## IPO4 – Importin 4, Sus scrofa

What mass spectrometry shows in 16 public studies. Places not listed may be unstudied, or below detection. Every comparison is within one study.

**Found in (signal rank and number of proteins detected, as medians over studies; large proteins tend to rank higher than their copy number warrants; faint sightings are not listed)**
- pancreatic ductal organoids; #1200 of 8300 (1 study)
- pancreas; #1500 of 6500 (2 studies, 1200 to 1900)
- heart; #1000 of 2400 (1 study)
- proximal colon; #1300 of 3500 (1 study)
- IPEC-J2 cells (Sus scrofa with Salmonella enterica); #1000 of 2100 (1 study)
- pituitary gland; #2000 of 6400 (1 study)
- IPEC-J2 cells; #1300 of 2000 (1 study)
- liver; #2200 of 5600 (1 study)
- duodenum; #1800 of 3500 (1 study)
- skeletal muscle; #1700 of 3000 (1 study)
- peripheral blood mononuclear cells; #1800 of 2800 (1 study)
- granulosa cells; #2300 of 4300 (1 study)
- ileum; #2000 of 3300 (1 study)
- stomach pylorus; #2100 of 3000 (1 study)
- lung; #3500 of 6100 (1 study)
- endometrium; #3300 of 5100 (1 study)
- caudate nucleus; #3300 of 5100 (1 study)
- anterior pituitary cells; #4400 of 6400 (1 study)

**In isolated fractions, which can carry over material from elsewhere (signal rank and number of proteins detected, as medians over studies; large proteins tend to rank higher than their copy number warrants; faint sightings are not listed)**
- gastric parietal cells, stimulation-associated vesicles; #120 of 2400 (1 study)
- gastric parietal cells, tubulovesicles; #290 of 2400 (1 study)